Rattus norvegicus Upf3b (UPF3B, regulator of nonsense mediated mRNA decay) [A0A0U1RRP3]

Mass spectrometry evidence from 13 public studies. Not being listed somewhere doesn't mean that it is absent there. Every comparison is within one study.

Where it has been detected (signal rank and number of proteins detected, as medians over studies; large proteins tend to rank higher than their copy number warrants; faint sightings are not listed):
blood: no. 830 of 1400 (1 study)
R28 cells: no. 1900 of 4200 (1 study)
heart: no. 2600 of 5500 (2 studies, 1800 to 3400)
neurointermediate lobe of pituitary: no. 3000 of 7000 (1 study)
heart primordium: no. 3000 of 7200 (1 study)
primitive heart tube: no. 3400 of 7100 (1 study)
INS-1 cells: no. 3300 of 5000 (1 study)
spinal cord: no. 4100 of 7100 (1 study)
INS-1E cells: no. 5200 of 10000 (1 study)
bone marrow mesenchymal stromal cells: no. 4900 of 7300 (1 study)
kidney: no. 5000 of 7600 (2 studies, 4900 to 5100)

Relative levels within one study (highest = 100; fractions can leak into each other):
fractions of INS-1E cells: membranes 100, whole 54, cytoplasm 43, nucleus 33

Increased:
7-day myotubes vs undifferentiated myoblasts, in membrane-enriched fraction of rat L6 myoblast cell line differentiated into myotubes: 1.6-fold (n=3)

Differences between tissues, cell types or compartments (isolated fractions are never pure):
cytoplasm vs total lysate, in Rattus norvegicus INS-1E cells: 1.6-fold lower (n=3)
membrane fraction vs total lysate, in Rattus norvegicus INS-1E cells: 1.5-fold higher (n=3)
nucleus vs total lysate, in Rattus norvegicus INS-1E cells: 1.7-fold lower (n=3)